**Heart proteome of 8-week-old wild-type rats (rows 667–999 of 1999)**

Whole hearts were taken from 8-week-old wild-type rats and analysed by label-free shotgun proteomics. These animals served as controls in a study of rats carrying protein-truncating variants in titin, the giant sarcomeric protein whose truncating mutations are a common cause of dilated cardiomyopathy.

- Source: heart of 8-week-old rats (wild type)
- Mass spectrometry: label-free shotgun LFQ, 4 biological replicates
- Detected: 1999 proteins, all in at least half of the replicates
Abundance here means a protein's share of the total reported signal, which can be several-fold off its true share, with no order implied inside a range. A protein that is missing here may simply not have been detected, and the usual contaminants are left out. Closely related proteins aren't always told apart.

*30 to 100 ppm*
A0A0G2K1T8; A0A1B0GWV4; Abcb7; Acacb; Acadsb; Acot7; Acsf3; Actr2; Actr3; Acy1a; Acyp2; Agk; Ahcy; Ank2; Apoe; Apoh; Arpc3; Atad1; Banf1; Bcl2l13; Bgn; Blmh; Btf3; C4; Camk2d; Cand2; Cap2; Cdc37.
Cdc42; Cdv3; Ces1c; Cisd3; Cltb; Cluh; Cmya5; Coa3; Cops2; Cops3; Cops4; Coq6; Cox7a2l; Cox7c; Crip1; Crym; Cse1l; Cstb; Ctnnb1; Ctsb; Cul5; Cygb; Czib; Dag1; Dap3; Dctn2; Ddx39b; Ddx5.
Dhrs7c; Dnaja2; Dnajb4; Dnajc11; Dnm2; Dnpep; Dusp3; Dynlrb1; Echdc3; Eif2s3/Eif2s3y; Eloc; Ezr; F2; Fadd; Fam210a; Farsb; Fkbp4; Flnb; Flot2; Fn1; Fundc2; Fxn; Gart; Gcsh; Glod4; Gnai2/Gnai1; Gnb3; Gpx3.
Gsta4; Gstm7; Gsto1; Gstz1; Gys1; H1-5; Hagh; Hars1; Higd2a; Hnrnpa1; Hnrnpab; Hnrnpd; Hnrnpm; Hspa1b/Hspa1a; Hspb1; Hspb8; Hyou1; Iba57; Ilk; Inpp1; Kars1; Kif5b; Klhl41; Kng1l1; Lamb2; Lancl1; Ldhd; Lims1.
Lmcd1; Lmod2; Macroh2a1; Mapk1; Me1; Mmab; Mrps5; Mt-atp8; Mt-nd4; Myzap; Napa; Nceh1; Ncl; Ndufaf4; Nexn; Nmt1; Npm1; Nsfl1c; Nt5c3a; Oat; Ig kappa chain C region, B allele (P01835); Pacsin2; Pc; Pcbp2; Pdcd6ip; Pecr; Pgls; Pgm5.
Phpt1; Plaa; Plin3; Pmpca; Pnpo; Pnpt1; Prkag1; Psma5; Psma6; Psmb2; Psmc1; Psmc5; Psmc6; Psmd1; Psmd12; Psme2; Ptges3; Ptgr1; Ptpn11; Rab5c; Rab7a; Rlc-a; Rnh1; Rpl10; Rpl12; Rpl15; Rpl18a; Rpl23a.
Rpl27a; Rpl28; Rpl36; Rpl5; Rps10; Rps11; Rps14; Rps15; Rps26; Rps28; Rtcb; Rtn2; S100a13; Sdhaf2; Septin11; Septin2; Septin7; Sgcd; Sh3glb1; Skp1; Slc27a1; Slc4a1; Slc8a1; Slmap; Snta1; Sord; Sparc; Spta1.
Sptb; St13; Syncrip; Taldo1; Tardbp; Tgfbi; Timm9; Tkt; Tomm40; Tomm70; Tpp2; Tppp; Tst; Tubb2b/Tubb2a; Twf2; Txlnb; Txn2; Txndc17; Txnl1; Ube2n; Ube2v1; Ufd1; Usp14; Vps35; Vwa8; WT_part11_28857_38784_frame3; Xdh; Ybx1.

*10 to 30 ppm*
A0A0G2JVQ1; A0A0G2K8K0; Aarsd1; Afg1l; Ahsa1; Akr1a1; Ank1; Arf1/Arf2/Arf3; Arl6ip5; Armt1; Arpc2; Atp1b3; B2m; Bcam; Bst2; C2; Capg; Cav3; Cd34; Cd81; Cdh13; Clpx; Cndp2; Copa; Coq7; Csrp1.
Cyb5b; D3ZSF3; Dazap1; Dhrs11; Dpysl3; Dsg2; Dynll2; Eif1; Eif4g1; Eif5; Erlin2; Flot1; Fxr1; Hdgf; Iah1; Iscu; Isoc2; Itga7; Itgb1bp2; Itih3; Kyat1; Limch1; Lin7c; Mapt; Mavs; Mrps7.
Msra; Mtpn; Myh14; Nap1l1; Nme1; Nrap; Nt5e; Oxsm; Pafah1b1; Parva; Pcyt2; Pdcd5; Pex19; Phyh; Pnp; Por; Ppp2r2a; Ppp5c; Prelp; Prkab1; Psap; Psmb5; Psmc4; Psmd13; Psmd2; Pxn.
Rab10; Rab14; Rab21; Rpl27; Rpl32; Rpn1; Rpn2; Rps20; Rps24; Rrbp1; Serbp1; Sri; Stat1; Strap; Suox; Tecrl; Tf; Tfam; Them4; Timm21; Tmod4; Tom1l2; Tpm2; Tppp3; Txndc5; Ube2d2.
Ube2m; Vars1; Wbp2; WT_part5_9469_15242_frame2; Xirp1.